Schizosaccharomyces pombe Delta(7)-sterol 5(6)-desaturase erg32 (erg32)

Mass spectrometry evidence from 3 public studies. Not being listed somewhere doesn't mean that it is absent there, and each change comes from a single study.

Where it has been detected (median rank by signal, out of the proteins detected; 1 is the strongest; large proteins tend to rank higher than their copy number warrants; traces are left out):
• cultured cells — no. 880 of 3000 (2 studies, 640 to 1100)

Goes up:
• Schizosaccharomyces pombe whole-cell lysates; phosphate-free medium for 12 h vs before starvation: 1.3-fold
• Schizosaccharomyces pombe whole-cell lysates; phosphate-free medium for 24 h vs before starvation: 1.4-fold